**Trypanosoma cruzi TCDM_03311 – MIF4G domain-containing protein [V5BTU8]**

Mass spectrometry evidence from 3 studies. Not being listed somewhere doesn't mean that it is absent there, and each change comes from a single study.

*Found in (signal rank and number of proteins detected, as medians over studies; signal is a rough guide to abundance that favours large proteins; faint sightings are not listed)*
• cultured cells (Trypanosoma cruzi with Rattus norvegicus) — rank 760 of 3100 (1 study)
• cultured cells — rank 820 of 3200 (3 studies, 590 to 1200)
• cultured cells — rank 1200 of 1900 (1 study)